PC 46:4

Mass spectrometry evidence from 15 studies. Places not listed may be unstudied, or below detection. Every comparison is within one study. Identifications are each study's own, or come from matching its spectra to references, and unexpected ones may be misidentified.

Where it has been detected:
- sciatic nerve (Mus musculus) — 3 studies
- blood plasma (Mus musculus) — 2 studies
- kidney (Mus musculus) — 2 studies
- cerebellum (Mus musculus) — 2 studies
- hypothalamus (Mus musculus) — 2 studies
- medulla (Mus musculus) — 2 studies
- midbrain (Mus musculus) — 2 studies
- pons (Mus musculus) — 2 studies
- thalamus (Mus musculus) — 2 studies
- skeletal muscle (Danio rerio) — 1 study
- Huh7 cells (Homo sapiens) — 1 study
- GSC 8-11 cells (Homo sapiens) — 1 study
- BT-549 cells (Homo sapiens) — 1 study
- 22Rv1 cells (Homo sapiens) — 1 study
- MIA PaCa-2 cells (Homo sapiens) — 1 study
- foreskin fibroblasts (Homo sapiens) — 1 study
- foreskin fibroblasts (Homo sapiens with Human betaherpesvirus 5) — 1 study
- umbilical vein endothelial cells (Homo sapiens) — 1 study
- ARPE-19 cells (Homo sapiens) — 1 study
- MRC-5 cells (Homo sapiens) — 1 study
- foreskin fibroblasts (Human betaherpesvirus 5) — 1 study
- umbilical vein endothelial cells (Human betaherpesvirus 5) — 1 study
- ARPE-19 cells (Human betaherpesvirus 5) — 1 study
- MRC-5 cells (Human betaherpesvirus 5) — 1 study
- MRC-9 cells (Human betaherpesvirus 5) — 1 study
- brain (Mus musculus) — 1 study
- ear skin (Mus musculus) — 1 study
- retina (Mus musculus) — 1 study
- dorsal root ganglion (Mus musculus) — 1 study
- basal ganglia (Mus musculus) — 1 study
- hippocampus (Mus musculus) — 1 study
- distal colon (Rattus norvegicus) — 1 study

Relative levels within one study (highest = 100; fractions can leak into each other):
- Mus musculus: medulla 100, pons 60, thalamus 32, midbrain 20, down to hippocampus 2

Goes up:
- blood plasma of male C57BL/6 mice; high-fat diet vs control diet, at 16 weeks: 2.9× (n=10)
- human foreskin fibroblast (HFF) cells grown to confluence and serum-starved; HCMV infection vs mock infection, 72 h post-infection: 2.7× (n=3)
- human foreskin fibroblast (HFF) cells grown to confluence and serum-starved; HCMV infection vs mock infection, 96 h post-infection: 3× (n=3)
- human foreskin fibroblasts (HFF), confluent and serum-starved; HCMV infection (72 h) vs mock infection: 7.2× (n=10)

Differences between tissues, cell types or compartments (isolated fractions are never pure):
- brain regions of 92-week-old wild-type C57BL/6N mice; cerebellum vs cerebral cortex: 5.9× higher (n=16)